**Proteins in tissue of the Caribbean boulder brain coral Colpophyllia natans from Florida reefs**

Fragments of Colpophyllia natans colonies from the Florida Keys were brushed and sonicated in detergent to extract protein from the living tissue on the skeleton, together with its symbiotic algae and microbes. Healthy colonies and colonies with lesions of stony coral tissue loss disease, a fast-spreading Caribbean coral disease of unknown cause, are combined here. The species has no sequenced genome in the search, so peptides were matched to proteins of related corals, the algal symbiont Symbiodinium and a metagenome built from these samples.

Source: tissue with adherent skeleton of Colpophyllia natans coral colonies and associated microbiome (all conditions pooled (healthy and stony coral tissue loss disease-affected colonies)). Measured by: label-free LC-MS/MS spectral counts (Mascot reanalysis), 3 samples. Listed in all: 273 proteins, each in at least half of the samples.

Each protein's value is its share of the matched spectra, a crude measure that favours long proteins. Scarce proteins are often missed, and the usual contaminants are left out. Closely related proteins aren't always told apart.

Id	Name	Matched species	Share (%)	Seen in
PLOB_00035837	Actin	Porites lobata	10	3/3
AWC38_SpisGene10873	Histone H4	Stylophora pistillata	8.8	3/3
A0A2B4SNI6	Tubulin beta chain	Stylophora pistillata	4.1	3/3
P5673_011710	ATP synthase subunit beta	Acropora cervicornis	2.6	3/3
PMEA_00015541	Tubulin alpha chain	Pocillopora meandrina	2.4	3/3
PEVE_00043990	ADP-ribosylation factor	Porites evermanni	2.3	3/3
PMEA_00016023	EF-hand domain-containing protein	Pocillopora meandrina	2.3	3/3
MGAL_10B092169A	Actin	Mytilus galloprovincialis	1.6	3/3
PMEA_00020439	Spectrin alpha chain	Pocillopora meandrina	1.6	3/3
P5673_021639	Enolase	Acropora cervicornis	1.6	3/3
Hsp90b1	Endoplasmin	Stylophora pistillata	1.1	3/3
A0A9W9ZMD0	Ras- protein Rab-1A	Desmophyllum pertusum	1	3/3
PLOB_00048033	Uncharacterized protein	Porites lobata	0.8	3/3
PMEA_00002586	Clathrin heavy chain	Pocillopora meandrina	0.78	3/3
A0A2B4T1C4	ATP synthase subunit alpha	Stylophora pistillata	0.76	3/3
A0AAU9X4Y2	ZP domain-containing protein	Pocillopora meandrina	0.74	3/3
A0A2B4S4B1	14-3-3 protein-like	Stylophora pistillata	0.73	3/3
PLOB_00026455	H15 domain-containing protein	Porites lobata	0.71	3/3
LOC118404505	Elongation factor 1-alpha	Branchiostoma floridae	0.71	3/3
P5673_002964	Myosin heavy chain	Acropora cervicornis	0.69	3/3
P5673_032104	vesicle-fusing ATPase	Acropora cervicornis	0.64	3/3
PMEA_00033027	ADP/ATP translocase	Pocillopora meandrina	0.64	3/3
PEVE_00012132	phosphoenolpyruvate carboxykinase (GTP)	Porites evermanni	0.64	3/3
A0A2B4SWT8	small monomeric GTPase	Stylophora pistillata	0.63	3/3
Flna	Filamin-A	Stylophora pistillata	0.63	2/3
GDI1	Rab GDP dissociation inhibitor	Stylophora pistillata	0.6	3/3
AWC38_SpisGene5058	Myosin heavy chain, striated muscle	Stylophora pistillata	0.58	2/3
hsp90a.1	Heat shock protein HSP 90-alpha 1	Stylophora pistillata	0.55	3/3
PMEA_00010932	Heat shock protein 70	Pocillopora meandrina	0.55	3/3
RAB2	Ras-related protein Rab-2	Stylophora pistillata	0.55	3/3
PMEA_00015272	Calreticulin	Pocillopora meandrina	0.53	3/3
PMEA_00026380	Uncharacterized protein	Pocillopora meandrina	0.52	2/3
P5673_009254	Sodium/potassium-transporting ATPase subunit alpha	Acropora cervicornis	0.5	3/3
PMEA_00014507	Spectrin beta chain	Pocillopora meandrina	0.48	2/3
AWC38_SpisGene2885	Tubulin beta chain	Stylophora pistillata	0.46	3/3
A0ABN8LFA5	Glutamate dehydrogenase	Porites evermanni	0.45	2/3
P5673_003394	Protein disulfide-isomerase	Acropora cervicornis	0.43	2/3
A0AAD9QPL0	Ras-related protein Rab-11A	Acropora cervicornis	0.43	3/3
AP1B1	AP complex subunit beta	Stylophora pistillata	0.42	3/3
PMEA_00008696	FERM domain-containing protein	Pocillopora meandrina	0.42	3/3
A0ABN8LSS8	Actin-related protein 2/3 complex subunit 4	Porites evermanni	0.38	3/3
PMEA_00021912	Sorting nexin-2	Pocillopora meandrina	0.38	2/3
IQGAP1	Ras GTPase-activating-like protein IQGAP1	Stylophora pistillata	0.37	3/3
VHAA	H(+)-transporting two-sector ATPase	Stylophora pistillata	0.37	3/3
PRDX6_1	Peroxiredoxin-6	Desmophyllum pertusum	0.37	3/3
A0A2B4RY17	Guanine nucleotide-binding protein G(s) subunit alpha	Stylophora pistillata	0.36	3/3
A0A2B4SKV8	60 kDa heat shock protein, mitochondrial	Stylophora pistillata	0.35	3/3
Dync1h1	Dynein heavy chain, cytoplasmic	Stylophora pistillata	0.33	2/3
PMEA_00008543	40S ribosomal protein S25	Pocillopora meandrina	0.32	3/3
PMEA_00028264	EF-hand domain-containing protein	Pocillopora meandrina	0.3	3/3
RpS18	Small ribosomal subunit protein uS13	Desmophyllum pertusum	0.3	3/3
PMEA_00026193	Uncharacterized protein	Pocillopora meandrina	0.3	2/3
IDH2	Isocitrate dehydrogenase	Desmophyllum pertusum	0.29	3/3
PMEA_00019409	Alpha-1,4 glucan phosphorylase	Pocillopora meandrina	0.28	3/3
PMEA_00025519	Peptidase M20 dimerisation domain-containing protein	Pocillopora meandrina	0.28	3/3
Actr3	Actin-related protein 3	Stylophora pistillata	0.27	3/3
PMEA_00024861	40S ribosomal protein S8	Pocillopora meandrina	0.27	2/3
A0A2B4S2E1	40S ribosomal protein S3	Stylophora pistillata	0.26	3/3
Gnaq	Guanine nucleotide-binding protein subunit alpha	Stylophora pistillata	0.26	3/3
P5673_016859	Myosin regulatory light polypeptide 9	Acropora cervicornis	0.26	3/3
A0AAU9VYN8	Histone H2A	Pocillopora meandrina	0.26	2/3
PMEA_00022829	Glutathione reductase	Pocillopora meandrina	0.25	3/3
P5673_030864	Phosphate carrier protein	Acropora cervicornis	0.25	2/3
PRDX1	thioredoxin-dependent peroxiredoxin	Stylophora pistillata	0.25	3/3
P5673_012356	Glutathionyl-hydroquinone reductase YqjG	Acropora cervicornis	0.25	3/3
P5673_019148	Chaperone protein DnaK	Acropora cervicornis	0.24	3/3
PMEA_00009509	C2 domain-containing protein	Pocillopora meandrina	0.23	2/3
PMEA_00028251	Uncharacterized protein	Pocillopora meandrina	0.23	3/3
PMEA_00025624	AP-2 complex subunit alpha	Pocillopora meandrina	0.23	2/3
P5673_014012	Heat shock cognate 71 kDa protein	Acropora cervicornis	0.22	2/3
PMEA_00004820	10-formyltetrahydrofolate dehydrogenase	Pocillopora meandrina	0.22	3/3
RPS2	Small ribosomal subunit protein uS5	Desmophyllum pertusum	0.22	3/3
A0A2B4SPI2	Small ribosomal subunit protein uS9	Stylophora pistillata	0.22	2/3
P5673_007829	Elongation factor 2	Acropora cervicornis	0.21	2/3
P5673_016086	Calpain-9	Acropora cervicornis	0.21	2/3
PMEA_00026719	small monomeric GTPase	Pocillopora meandrina	0.21	3/3
TLN1	Talin-1	Stylophora pistillata	0.21	2/3
P5673_020612	Actin-3	Acropora cervicornis	0.2	2/3
P5673_002380	T-complex protein 1 subunit eta	Acropora cervicornis	0.2	3/3
A0A2B4RTU5	Failed axon connections-like	Stylophora pistillata	0.2	2/3
PMEA_00015967	Beta'-coat protein	Pocillopora meandrina	0.2	3/3
PLOB_00005117	EF-hand domain-containing protein	Porites lobata	0.19	3/3
PMEA_00015799	C-1-tetrahydrofolate synthase, cytoplasmic	Pocillopora meandrina	0.19	2/3
MDH2	Malate dehydrogenase	Desmophyllum pertusum	0.18	3/3
A0A2B4RB66	60S acidic ribosomal protein P0	Stylophora pistillata	0.18	3/3
PMEA_00033197	Aldehyde dehydrogenase domain-containing protein	Pocillopora meandrina	0.18	2/3
HSPA5	78 kDa glucose-regulated protein	Stylophora pistillata	0.18	3/3
PMEA_00033889	Aminopeptidase	Pocillopora meandrina	0.16	2/3
P5673_013448	ADP/ATP translocase	Acropora cervicornis	0.16	2/3
PMEA_00020309	Band 7 domain-containing protein	Pocillopora meandrina	0.16	2/3
PMEA_00011148	Integrin beta	Pocillopora meandrina	0.16	3/3
PMEA_00008409	Coatomer subunit delta	Pocillopora meandrina	0.16	3/3
PMEA_00012855	Uncharacterized protein	Pocillopora meandrina	0.16	2/3
PMEA_00000730	Aspartate aminotransferase	Pocillopora meandrina	0.16	2/3
ran	GTP-binding nuclear protein	Stylophora pistillata	0.16	3/3
PEVE_00019853	Phenylalanine--tRNA ligase beta subunit	Porites evermanni	0.15	3/3
PMEA_00024759	Propionyl-CoA carboxylase beta chain, mitochondrial	Pocillopora meandrina	0.15	2/3
A0A2B4RNK0	Rab GDP dissociation inhibitor	Stylophora pistillata	0.15	3/3
PLOB_00031356	Catalase	Porites lobata	0.15	3/3
ACTN1	Alpha-actinin-1	Stylophora pistillata	0.15	2/3
PMEA_00005683	Phosphoglycerate kinase	Pocillopora meandrina	0.14	2/3
OS493_013992	6-phosphogluconate dehydrogenase, decarboxylating	Desmophyllum pertusum	0.14	2/3
A0A2B4S1W5	40S ribosomal protein S14	Stylophora pistillata	0.14	3/3
PEVE_00031656	Sodium/potassium-transporting ATPase subunit alpha	Porites evermanni	0.14	3/3
PMEA_00018578	Protein disulfide-isomerase	Pocillopora meandrina	0.14	2/3
PMEA_00030315	ILEI/PANDER domain-containing protein	Pocillopora meandrina	0.14	2/3
PMEA_00025692	Uncharacterized protein	Pocillopora meandrina	0.14	2/3
tmsb4	Thymosin beta-4	Stylophora pistillata	0.14	2/3
A0ABN8MS47	Sorting nexin-3	Porites lobata	0.13	2/3
PMEA_00027403	60S ribosomal protein L13	Pocillopora meandrina	0.13	2/3
OS493_032504	Probable glycerol kinase	Desmophyllum pertusum	0.13	3/3
P5673_020134	Dolichyl-diphosphooligosaccharide--protein glycosyltransferase 48 kDa subunit	Acropora cervicornis	0.13	3/3
P5673_002258	Small ribosomal subunit protein RACK1	Acropora cervicornis	0.13	2/3
A0AAD9QXU7	Small ribosomal subunit protein eS28	Acropora cervicornis	0.13	3/3
PLOB_00039705	Urease	Porites lobata	0.13	2/3
PMEA_00006131	Guanine nucleotide-binding protein G(I) subunit alpha	Pocillopora meandrina	0.13	2/3
A0A9X0A6S7	Ras- protein Rab-8A	Desmophyllum pertusum	0.13	2/3
PEVE_00038364	Coatomer subunit alpha	Porites evermanni	0.13	2/3
ruvbl2	RuvB-like helicase	Stylophora pistillata	0.13	2/3
PMEA_00034868	Serine/threonine-protein phosphatase	Pocillopora meandrina	0.13	3/3
PMEA_00009218	ENTH domain-containing protein	Pocillopora meandrina	0.12	2/3
PMEA_00007414	Vinculin	Pocillopora meandrina	0.12	2/3
PMEA_00016227	Glyceraldehyde-3-phosphate dehydrogenase	Pocillopora meandrina	0.12	2/3
PMEA_00028588	protein disulfide-isomerase	Pocillopora meandrina	0.12	2/3
A0ABN8NVI3	L-tryptophan decarboxylase PsiD-like domain-containing protein	Porites lobata	0.12	2/3
PEVE_00030013	Hydroxysteroid dehydrogenase-like protein 2	Porites evermanni	0.12	2/3
P5673_026346	Prohibitin	Acropora cervicornis	0.12	3/3
TKT	Transketolase	Stylophora pistillata	0.12	2/3
PMEA_00019401	small monomeric GTPase	Pocillopora meandrina	0.12	2/3
A0A2B4SIK4	Ras-like protein RAS2	Stylophora pistillata	0.11	2/3
PMEA_00033859	Glutamate--tRNA ligase	Pocillopora meandrina	0.11	2/3
psbD	Photosystem II D2 protein	Arabidopsis thaliana	0.11	2/3
PEVE_00033822	T-complex protein 1 subunit beta	Porites evermanni	0.11	2/3
ahcy-b	Adenosylhomocysteinase	Stylophora pistillata	0.11	2/3
PMEA_00007446	Caspase-3	Pocillopora meandrina	0.11	2/3
PMEA_00010499	Aldehyde dehydrogenase domain-containing protein	Pocillopora meandrina	0.11	2/3
PMEA_00007147	UDP-N-acetylglucosamine diphosphorylase	Pocillopora meandrina	0.11	2/3
MACF1	Microtubule-actin cross-linking factor 1, isoforms 1/2/3/5	Stylophora pistillata	0.11	2/3
Rpl23a	60S ribosomal protein L23a	Stylophora pistillata	0.1	2/3
A0ABN8MD88	AAA+ ATPase domain-containing protein	Porites evermanni	0.1	2/3
Erlin1	Erlin-1	Stylophora pistillata	0.1	3/3
PEVE_00035298	AAA+ ATPase domain-containing protein	Porites evermanni	0.1	3/3
A0A2B4S625	6-phosphogluconate dehydrogenase, decarboxylating	Stylophora pistillata	0.1	3/3
PMEA_00015584	Alpha-glucosidase	Pocillopora meandrina	0.099	2/3
A0AAU9X637	Sodium/glucose cotransporter 4	Pocillopora meandrina	0.097	2/3
FSCN1	Fascin	Desmophyllum pertusum	0.097	2/3
A0A1J0CND4	Ankyrin	Orbicella faveolata	0.097	2/3
CDC42_2	Rho GTPase	Desmophyllum pertusum	0.095	2/3
P5673_029815	Multifunctional protein ADE2	Acropora cervicornis	0.095	2/3
PMEA_00006612	GTP:AMP phosphotransferase, mitochondrial	Pocillopora meandrina	0.095	2/3
A0A2B4R8X2	RNA helicase	Stylophora pistillata	0.09	2/3
VHA55	Vacuolar proton pump subunit B	Stylophora pistillata	0.09	2/3
SHMT2_1	glycine hydroxymethyltransferase	Desmophyllum pertusum	0.09	2/3
PMEA_00029085	Proteasome subunit alpha type	Pocillopora meandrina	0.088	2/3
HADHB	Trifunctional enzyme subunit beta, mitochondrial	Stylophora pistillata	0.088	2/3
PEVE_00023810	Dolichyl-diphosphooligosaccharide--protein glycosyltransferase subunit STT3A	Porites evermanni	0.088	2/3
A0A9W9ZYW9	FERM domain-containing protein	Desmophyllum pertusum	0.088	2/3
OS493_003679	Aminopeptidase	Desmophyllum pertusum	0.086	2/3
A0AAD9PWB4	ornithine carbamoyltransferase	Acropora cervicornis	0.086	2/3
A0AAU9X4Q5	Ras-related C3 botulinum toxin substrate 1	Pocillopora meandrina	0.086	2/3
A0A2B4SB56	Endophilin-B1	Stylophora pistillata	0.082	2/3
Nnt	NAD(P) transhydrogenase, mitochondrial	Stylophora pistillata	0.082	2/3
PMEA_00019768	Long-chain-fatty-acid--CoA ligase	Pocillopora meandrina	0.082	2/3
Prdx4	thioredoxin-dependent peroxiredoxin	Stylophora pistillata	0.082	2/3
PMEA_00012634	EF-hand domain-containing protein	Pocillopora meandrina	0.08	2/3
C7M84_002269	Glyceraldehyde-3-phosphate dehydrogenase	Penaeus vannamei	0.08	2/3
PDCD6IP	Programmed cell death 6-interacting protein	Stylophora pistillata	0.08	2/3
PEVE_00018389	Large ribosomal subunit protein uL11	Porites evermanni	0.08	2/3
A0A2B4RUJ8	Transmembrane emp24 domain-containing protein 4	Stylophora pistillata	0.08	2/3
A0A2B4RNW2	Medium-chain specific acyl-CoA dehydrogenase, mitochondrial	Stylophora pistillata	0.078	2/3
Fam49b	Protein FAM49B	Stylophora pistillata	0.078	2/3
PEVE_00011889	Tyrosine--tRNA ligase	Porites evermanni	0.078	2/3
NARS	asparagine--tRNA ligase	Stylophora pistillata	0.078	2/3
A0A2B4RYK6	40S ribosomal protein S27	Stylophora pistillata	0.078	2/3
PLOB_00007217	alpha-mannosidase	Porites lobata	0.078	2/3
PMEA_00007565	Uncharacterized protein	Pocillopora meandrina	0.074	2/3
A0AAD9QTM9	Cytochrome c	Acropora cervicornis	0.074	2/3
A0A2B4RI25	acyl-CoA oxidase	Stylophora pistillata	0.074	2/3
A0A2B4SGP9	Proteasome subunit alpha type	Stylophora pistillata	0.074	2/3
PRKG1	cGMP-dependent protein kinase	Desmophyllum pertusum	0.074	2/3
P5673_020915	Serine/threonine-protein phosphatase	Acropora cervicornis	0.072	2/3
PMEA_00021138	Tight junction protein ZO-1-like	Pocillopora meandrina	0.072	2/3
A0A2B4SB03	Protein usf	Stylophora pistillata	0.072	2/3
A0A2B4RLC4	Small nuclear ribonucleoprotein Sm D3	Stylophora pistillata	0.072	2/3
A0A2B4SKZ8	Neuronal-specific septin-3	Stylophora pistillata	0.072	2/3
SHMT2	Serine hydroxymethyltransferase	Stylophora pistillata	0.072	2/3
P5673_019923	Core histone macro-H2A.1	Acropora cervicornis	0.072	2/3
P5673_014793	Sorcin	Acropora cervicornis	0.065	2/3
A0A2B4RSK6	Small ribosomal subunit protein eS1	Stylophora pistillata	0.065	2/3
DLG3_2	Disks large 3	Desmophyllum pertusum	0.065	2/3
P5673_004611	ATP synthase peripheral stalk subunit OSCP, mitochondrial	Acropora cervicornis	0.065	2/3
A0A2B4RKT5	Actin-related protein 2-B	Stylophora pistillata	0.065	2/3
g6pd	Glucose-6-phosphate 1-dehydrogenase	Stylophora pistillata	0.065	2/3
Pck2	phosphoenolpyruvate carboxykinase (GTP)	Stylophora pistillata	0.065	2/3
PSMB8	Proteasome subunit beta	Stylophora pistillata	0.065	2/3
PMEA_00010837	Uncharacterized protein	Pocillopora meandrina	0.065	2/3
PMEA_00022885	Ferritin	Pocillopora meandrina	0.063	2/3
PMEA_00023189	Phosphatase PP2A regulatory subunit A/Splicing factor 3B subunit 1-like HEAT repeat domain-containing protein	Pocillopora meandrina	0.063	2/3
P5673_007374	Persulfide dioxygenase ETHE1, mitochondrial	Acropora cervicornis	0.063	2/3
A0AAD9Q9I7	TOM1-like protein 2	Acropora cervicornis	0.063	2/3
NEMVEDRAFT_v1g237378	Dynein light chain roadblock	Nematostella vectensis	0.063	2/3
A0A2B4SA27	Proteasome subunit alpha type	Stylophora pistillata	0.063	2/3
PMEA_00017795	Probable glutamine--tRNA ligase	Pocillopora meandrina	0.057	2/3
CCBL2	Kynurenine--oxoglutarate transaminase 3	Stylophora pistillata	0.057	2/3
PMEA_00019662	TATA-binding protein interacting (TIP20) domain-containing protein	Pocillopora meandrina	0.057	2/3
PMEA_00033299	serine--tRNA ligase	Pocillopora meandrina	0.057	2/3
crt	3-hydroxybutyryl-CoA dehydratase	Stylophora pistillata	0.057	2/3
LMNB1	Lamin-B1	Stylophora pistillata	0.057	2/3
PMEA_00026136	Large ribosomal subunit protein uL15/eL18 domain-containing protein	Pocillopora meandrina	0.057	2/3
A0A2B4SFC6	Transforming protein RhoA	Stylophora pistillata	0.057	2/3
A0ABN8MZN1	Succinate dehydrogenase [ubiquinone] iron-sulfur subunit, mitochondrial	Porites lobata	0.057	2/3
OS493_033526	5-oxoprolinase	Desmophyllum pertusum	0.057	2/3
A0A2B4SHF5	Ras-related protein Rab-25	Stylophora pistillata	0.057	2/3
A0A2B4SBN8	40S ribosomal protein S19	Stylophora pistillata	0.057	2/3
PMEA_00004082	Acetyl-coenzyme A synthetase	Pocillopora meandrina	0.057	2/3
RPL3	60S ribosomal protein L3	Stylophora pistillata	0.057	2/3
PLOB_00039598	F-actin-capping protein subunit beta	Porites lobata	0.055	2/3
RDH13	Retinol dehydrogenase 13	Stylophora pistillata	0.055	2/3
OS493_012707	Strictosidine synthase conserved region domain-containing protein	Desmophyllum pertusum	0.055	2/3
A0AAD9UZ17	F-actin-capping protein subunit alpha	Acropora cervicornis	0.055	2/3
Grhpr	Glyoxylate reductase/hydroxypyruvate reductase	Stylophora pistillata	0.055	2/3
A0A2B4SQH8	Acetyl-coenzyme A synthetase	Stylophora pistillata	0.055	2/3
PEVE_00029921	Polyadenylate-binding protein	Porites evermanni	0.055	2/3
PMEA_00020277	Biogenesis of lysosome-related organelles complex 1 subunit 7	Pocillopora meandrina	0.048	2/3
TTN	non-specific serine/threonine protein kinase	Stylophora pistillata	0.048	2/3
A0AAD9VEG6	Neutrophil cytosol factor 2	Acropora cervicornis	0.048	2/3
Add1	Alpha-adducin	Stylophora pistillata	0.048	2/3
PMEA_00022913	Propionyl-CoA carboxylase alpha chain, mitochondrial	Pocillopora meandrina	0.048	2/3
PMEA_00025588	Branched-chain-amino-acid aminotransferase	Pocillopora meandrina	0.048	2/3
PMEA_00007373	ADP-ribosylation factor 6	Pocillopora meandrina	0.048	2/3
rpl4b	60S ribosomal protein L4-B	Stylophora pistillata	0.048	2/3
PMEA_00009049	Unconventional myosin-VI	Pocillopora meandrina	0.048	2/3
A0AAD9UYP2	Charged multivesicular body protein 4b	Acropora cervicornis	0.048	2/3
A0ABN8QUX8	Prohibitin	Porites evermanni	0.048	2/3
PMEA_00031677	RNA helicase	Pocillopora meandrina	0.048	2/3
A0A2B4SG92	40S ribosomal protein S5	Stylophora pistillata	0.048	2/3
A0AAD9QLL2	small monomeric GTPase	Acropora cervicornis	0.048	2/3
P5673_001641	T-complex protein 1 subunit beta	Acropora cervicornis	0.048	2/3
A0A2B4SHH0	Ras-related protein Rab-10	Stylophora pistillata	0.048	2/3
ass1	Argininosuccinate synthase	Stylophora pistillata	0.048	2/3
P5673_024600	Copine-3	Acropora cervicornis	0.04	2/3
PMEA_00033715	Translocon Sec61/SecY plug domain-containing protein	Pocillopora meandrina	0.04	2/3
PEVE_00028569	MOB kinase activator-like 1	Porites evermanni	0.04	2/3
PEVE_00044685	V-type proton ATPase subunit G	Porites evermanni	0.04	2/3
PMEA_00014264	methylmalonyl-CoA mutase	Pocillopora meandrina	0.04	2/3
P5673_017215	Epidermal retinol dehydrogenase 2	Acropora cervicornis	0.04	2/3
A0A2B4RVB6	THO complex subunit 4-A	Stylophora pistillata	0.04	2/3
IDH1	Isocitrate dehydrogenase	Desmophyllum pertusum	0.04	2/3
Arpc1a	Actin-related protein 2/3 complex subunit	Stylophora pistillata	0.04	2/3
A0A9W9YW24	S-phase kinase-associated protein 1	Desmophyllum pertusum	0.04	2/3
PEVE_00037076	Aromatic amino acid beta-eliminating lyase/threonine aldolase domain-containing protein	Porites evermanni	0.04	2/3
A0A9W9YK40	EH domain-containing protein 4	Desmophyllum pertusum	0.04	2/3
A0A2B4S3R6	Cytochrome c oxidase subunit 6B1	Stylophora pistillata	0.04	2/3
P5673_015000	small monomeric GTPase	Acropora cervicornis	0.04	2/3
A0ABN8MFH4	Large ribosomal subunit protein eL14	Porites evermanni	0.04	2/3
P5673_031045	Homer protein-like protein 2	Acropora cervicornis	0.04	2/3
A0A2B4RQN7	E3 ubiquitin-protein ligase CBL	Stylophora pistillata	0.04	2/3
PGM3	Phosphoacetylglucosamine mutase	Stylophora pistillata	0.04	2/3
OS493_009272	Tubulin alpha chain	Desmophyllum pertusum	0.04	2/3
A0AAU9X5D4	ADP-ribosylation factor-like protein 8B	Pocillopora meandrina	0.04	2/3
PMEA_00023391	Leucine-rich repeat flightless-interacting protein 2	Pocillopora meandrina	0.04	2/3
DMD	Dystrophin	Stylophora pistillata	0.04	2/3
A0A2B4RZ70	Serine/threonine-protein kinase Sgk3	Stylophora pistillata	0.04	2/3
A0AAD9UVA4	Centrin-2	Acropora cervicornis	0.04	2/3
A0A2B4SPS6	10 kDa heat shock protein, mitochondrial	Stylophora pistillata	0.04	2/3
CAP1	Adenylyl cyclase-associated protein	Stylophora pistillata	0.04	2/3
A0AAD9Q3V8	Proteasome subunit beta	Acropora cervicornis	0.04	2/3
A0AAU9XWC7	Small nuclear ribonucleoprotein Sm D2	Pocillopora meandrina	0.04	2/3
ERP29	Endoplasmic reticulum resident protein 29	Desmophyllum pertusum	0.04	2/3
DHRS12	Dehydrogenase/reductase SDR family member 12	Stylophora pistillata	0.04	2/3
P5673_004397	Transgelin	Acropora cervicornis	0.04	2/3
SUMO1	Small ubiquitin-related modifier	Stylophora pistillata	0.04	2/3
ARPC2_2	Arp2/3 complex 34 kDa subunit	Desmophyllum pertusum	0.04	2/3

Structural and housekeeping proteins lead the list: actin, histone H4, alpha- and beta-tubulin and ATP synthase subunits, with spectrin, clathrin and heat shock proteins close behind. Protein names come from the closest matching coral genome, often a Pacific species, so each row is best read as a homologous protein family rather than an exact gene.